## Interactors of lysine-mutant EGFP-SEPT6 (4KR) in human HEK293T cells co-expressing active Vibrio RID

Human HEK293T cells were co-transfected with active Rho inactivation domain (RID) of the Vibrio MARTX toxin and EGFP-SEPT6-4KR. In this septin-6 mutant, four lysines that RID can fatty-acylate are changed to arginine. Anti-EGFP nanobody pull-downs were compared with pull-downs from control cells given vectors without the inserts. The mutant bait cannot itself be modified at these sites, but its endogenous septin partners remain substrates of RID.

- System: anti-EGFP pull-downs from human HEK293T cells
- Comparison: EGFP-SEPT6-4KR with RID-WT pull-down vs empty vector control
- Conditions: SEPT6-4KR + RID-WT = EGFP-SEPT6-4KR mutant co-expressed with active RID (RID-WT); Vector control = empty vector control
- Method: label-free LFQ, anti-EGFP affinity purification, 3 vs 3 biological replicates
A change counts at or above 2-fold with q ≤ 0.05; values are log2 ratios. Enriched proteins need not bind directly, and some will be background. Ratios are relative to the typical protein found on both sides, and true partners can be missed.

Of 872 proteins tested, 73 were enriched.

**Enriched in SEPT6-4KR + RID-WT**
- SEPTIN6 – Septin-6 | +9.7, 3/3 agree, q=1e-07
- SEPTIN11 – Septin-11 | +8.0, 3/3 agree, q=1e-07
- SEPTIN7 – Septin-7 | +7.9, 3/3 agree, q=7e-09
- SEPTIN2 – Septin-2 | +7.5, 3/3 agree, q=7e-09
- SEPTIN9 – Septin-9 | +7.2, 3/3 agree, q=9e-08
- IRS4 – Insulin receptor substrate 4 | +3.5, 3/3 agree, q=0.002
- EMD – Emerin | +3.2, 3/3 agree, q=2e-05
- UBA52/RPS27A/UBB/… – Ubiquitin-ribosomal protein eL40 fusion protein | +2.6, 3/3 agree, q=1e-06
- GCN1 – Stalled ribosome sensor GCN1 | +2.4, 3/3 agree, q=0.0002
- USP7 – Ubiquitin carboxyl-terminal hydrolase 7 | +2.3, 3/3 agree, q=6e-05
- HSPA8 – Heat shock cognate 71 kDa protein | +2.3, 3/3 agree, q=8e-08
- TUBB6 – Tubulin beta-6 chain | +2.1, 3/3 agree, q=0.03
- DOCK7 – Dedicator of cytokinesis protein 7 | +2.1, 3/3 agree, q=0.0004
- HSPA5 – Endoplasmic reticulum chaperone BiP | +2.0, 3/3 agree, q=2e-07
- PSMC3 – 26S proteasome regulatory subunit 6A | +2.0, 3/3 agree, q=7e-05
- DYNC1H1 – Cytoplasmic dynein 1 heavy chain 1 | +2.0, 3/3 agree, q=0.0003
- DNAJA1 – DnaJ homolog subfamily A member 1 | +1.9, 3/3 agree, q=0.0001
- ABCD3 – ATP-binding cassette sub-family D member 3 | +1.8, 3/3 agree, q=0.03
- NUP93 – Nuclear pore complex protein Nup93 | +1.8, 3/3 agree, q=0.0004
- VIM – Vimentin | +1.7, 3/3 agree, q=0.003
- SLC25A5 – ADP/ATP translocase 2 | +1.7, 3/3 agree, q=0.002
- AIFM1 – Apoptosis-inducing factor 1, mitochondrial | +1.7, 3/3 agree, q=0.002
- SLC25A3 – Solute carrier family 25 member 3 | +1.6, 3/3 agree, q=0.003
- SLC25A1 – Tricarboxylate transport protein, mitochondrial | +1.6, 3/3 agree, q=0.0003
- TUBA1C – Tubulin alpha-1C chain | +1.5, 3/3 agree, q=1e-05
- HSPA1B/HSPA1A – Heat shock 70 kDa protein 1B | +1.4, 3/3 agree, q=8e-07
- ATAD3A – ATPase family AAA domain-containing protein 3A | +1.4, 3/3 agree, q=0.0002
- NONO – Non-POU domain-containing octamer-binding protein | +1.3, 3/3 agree, q=0.002
- TUBA1B – Tubulin alpha-1B chain | +1.3, 3/3 agree, q=0.0003
- SLC25A6 – ADP/ATP translocase 3 | +1.3, 3/3 agree, q=0.03
- HACD3 – Very-long-chain (3R)-3-hydroxyacyl-CoA dehydratase 3 | +1.3, 3/3 agree, q=0.04
- PGAM5 – Serine/threonine-protein phosphatase PGAM5, mitochondrial | +1.3, 3/3 agree, q=0.01
- HSD17B12 – Very-long-chain 3-oxoacyl-CoA reductase | +1.2, 3/3 agree, q=0.003
- SLC25A13 – Electrogenic aspartate/glutamate antiporter SLC25A13, mitochondrial | +1.2, 3/3 agree, q=6e-06
- MAP4K4/MINK1/TNIK – Mitogen-activated protein kinase kinase kinase kinase 4 | +1.1, 3/3 agree, q=0.004
- HNRNPC – Heterogeneous nuclear ribonucleoproteins C1/C2 | +1.1, 3/3 agree, q=0.008
- MCM7 – DNA replication licensing factor MCM7 | +1.1, 3/3 agree, q=0.02
- SLC25A10 – Mitochondrial dicarboxylate carrier | +1.1, 3/3 agree, q=0.02
- VDAC3 – Non-selective voltage-gated ion channel VDAC3 | +1.1, 3/3 agree, q=0.002
- VDAC2 – Non-selective voltage-gated ion channel VDAC2 | +1.1, 3/3 agree, q=9e-05
- KCTD12 – BTB/POZ domain-containing protein KCTD12 | +1.1, 3/3 agree, q=0.005
- MSH6 – DNA mismatch repair protein Msh6 | +1.1, 3/3 agree, q=0.01
- GNB1 – Guanine nucleotide-binding protein G(I)/G(S)/G(T) subunit beta-1 | +1.1, 3/3 agree, q=0.01
- RPS27 – Small ribosomal subunit protein eS27 | +1.1, 3/3 agree, q=0.003
- HUWE1 – E3 ubiquitin-protein ligase HUWE1 | +1.1, 3/3 agree, q=0.03
- TUBB4B – Tubulin beta-4B chain | +1.0, 3/3 agree, q=8e-05
- ATP5F1C – ATP synthase F(1) complex subunit gamma, mitochondrial | +1.0, 3/3 agree, q=0.01
- ATP2A2 – Sarcoplasmic/endoplasmic reticulum calcium ATPase 2 | +1.0, 3/3 agree, q=0.02

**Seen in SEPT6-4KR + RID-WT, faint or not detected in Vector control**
- CPSF2 – Cleavage and polyadenylation specificity factor subunit 2 | 3/3 replicates
- SEPTIN8 – Septin-8 | 3/3 replicates
- SEPTIN10 – Septin-10 | 3/3 replicates
- TRIM32 – E3 ubiquitin-protein ligase TRIM32 | 3/3 replicates
- TGFBRAP1 – Transforming growth factor-beta receptor-associated protein 1 | 3/3 replicates
- SEPTIN3 – Neuronal-specific septin-3 | 3/3 replicates
- RO60 – RNA-binding protein RO60 | 3/3 replicates
- BAG2 – BAG family molecular chaperone regulator 2 | 3/3 replicates
- PLCG1 – 1-phosphatidylinositol 4,5-bisphosphate phosphodiesterase gamma-1 | 3/3 replicates
- FAF2 – FAS-associated factor 2 | 3/3 replicates
- DNAJA2 – DnaJ homolog subfamily A member 2 | 3/3 replicates
- IPO8 – Importin-8 | 3/3 replicates
- SLC25A12 – Electrogenic aspartate/glutamate antiporter SLC25A12, mitochondrial | 3/3 replicates
- PSMC2 – 26S proteasome regulatory subunit 7 | 3/3 replicates
- BSG – Basigin | 3/3 replicates
- GLUD1/GLUD2 – Glutamate dehydrogenase 1, mitochondrial | 3/3 replicates
- ATP6V1A – V-type proton ATPase catalytic subunit A | 3/3 replicates
- BAG6 – Large proline-rich protein BAG6 | 3/3 replicates
- COQ8A – Atypical kinase COQ8A, mitochondrial | 3/3 replicates
- SUCLA2 – Succinate--CoA ligase [ADP-forming] subunit beta, mitochondrial | 3/3 replicates
- HAX1 – HCLS1-associated protein X-1 | 3/3 replicates
- NSUN6 – tRNA (cytosine(72)-C(5))-methyltransferase NSUN6 | 3/3 replicates
- GOPC – Golgi-associated PDZ and coiled-coil motif-containing protein | 3/3 replicates
- GNAI3/GNAI1 – Guanine nucleotide-binding protein G(i) subunit alpha-3 | 3/3 replicates
- SOD1 – Superoxide dismutase [Cu-Zn] | 3/3 replicates

The mutant bait still brings down SEPTIN2, SEPTIN7, SEPTIN9 and SEPTIN11 at roughly 150- to 260-fold enrichment, and SEPTIN3, SEPTIN8 and SEPTIN10 were detected only with the bait. This is consistent with the 4KR mutant remaining part of septin hetero-oligomers. Several core histones are also higher in these pull-downs; they are more likely nonspecific carry-over of chromatin than genuine septin partners.